TIM54 (Mitochondrial import inner membrane translocase subunit TIM54) in Candida albicans [P48990]

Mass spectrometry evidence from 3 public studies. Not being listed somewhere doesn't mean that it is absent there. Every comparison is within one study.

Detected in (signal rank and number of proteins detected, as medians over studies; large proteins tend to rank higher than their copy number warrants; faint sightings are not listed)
- cultured cells; no. 1400 of 4300 (1 study)
- bone marrow-derived macrophages (Mus musculus with Candida albicans); no. 6300 of 9300 (1 study)

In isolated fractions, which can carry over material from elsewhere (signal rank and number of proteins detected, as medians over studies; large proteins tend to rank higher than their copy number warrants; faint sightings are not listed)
- cultured cells, mitochondria; no. 450 of 2000 (1 study)